**Short- and medium-chain fatty acids in human normal esophageal mucosa**

Normal esophageal mucosa was collected during surgery for esophageal squamous cell carcinoma, about 5 cm from the tumour, and snap-frozen. A targeted GC-MS assay quantified eleven short- and medium-chain free fatty acids against internal standards. Short-chain fatty acids such as acetate, propionate and butyrate come largely from microbial fermentation and also serve as fuels and signalling molecules for epithelial cells.

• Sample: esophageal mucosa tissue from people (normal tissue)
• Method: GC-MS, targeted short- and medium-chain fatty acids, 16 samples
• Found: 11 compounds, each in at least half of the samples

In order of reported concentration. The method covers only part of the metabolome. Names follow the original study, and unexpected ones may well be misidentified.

• Acetic acid
• FA 9:0
• Octanoic acid
• Hexanoic acid
• Decanoic acid
• Isobutyric acid
• Butyric acid
• Propionic acid
• Valeric acid
• Isovaleric acid
• Heptanoic acid

Acetic acid leads the panel, which fits its status as the most abundant short-chain fatty acid in most tissues. Nonanoic and octanoic acids rank above butyric and propionic acids. The tissue came from cancer patients and is histologically normal, but it is not mucosa from healthy people.